**PF3D7_1004000 (60S ribosomal protein L13, putative), Plasmodium falciparum**

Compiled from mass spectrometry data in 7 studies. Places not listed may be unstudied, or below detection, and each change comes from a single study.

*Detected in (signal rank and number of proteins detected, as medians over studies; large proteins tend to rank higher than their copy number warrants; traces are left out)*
  asexual blood stage (Plasmodium falciparum with Homo sapiens): rank 51 of 5900 (1 study)
  cultured cells: rank 180 of 3500 (3 studies, 120 to 240)
  gametocytes: rank 200 of 4300 (1 study)
  cultured cells (Plasmodium falciparum with Homo sapiens): rank 200 of 2500 (1 study)
  stage V gametocytes: rank 280 of 2300 (1 study)

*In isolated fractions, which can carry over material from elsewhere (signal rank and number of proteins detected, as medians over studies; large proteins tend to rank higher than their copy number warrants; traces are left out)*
  gametocytes, 45-60% sucrose fraction: rank 410 of 1700 (1 study)